== Uncharacterized protein (CHLRE_18g748397v5) in Chlamydomonas reinhardtii ==

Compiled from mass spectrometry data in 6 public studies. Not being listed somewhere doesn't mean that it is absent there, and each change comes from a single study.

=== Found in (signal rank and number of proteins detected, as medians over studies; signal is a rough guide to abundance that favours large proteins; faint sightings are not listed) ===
- cultured cells [rank 1700 of 6200 (4 studies, 990 to 2300)]

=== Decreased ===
- very low CO2 (24 h) vs high CO2, in wild type [Chlamydomonas reinhardtii CC-4349 cells grown photoautotrophically]: 1.8× (n=6)

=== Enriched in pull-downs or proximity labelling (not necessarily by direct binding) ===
- uL5c-HA pull-down vs untagged control, both at 25 °C [anti-HA pull-downs of plastid ribosomes (uL5c-HA) from Chlamydomonas reinhardtii CC-1690 cells vs anti-HA pull-downs from Chlamydomonas reinhardtii CC-1690 cells without HA-tagged protein]: quantified only in L5-HA 25C (n=3)
- uL5c-HA pull-down vs untagged control, both after 15 min at 40 °C [anti-HA pull-downs of plastid ribosomes (uL5c-HA) from Chlamydomonas reinhardtii CC-1690 cells vs anti-HA pull-downs from Chlamydomonas reinhardtii CC-1690 cells without HA-tagged protein]: quantified only in L5-HA 15 min heat (n=3)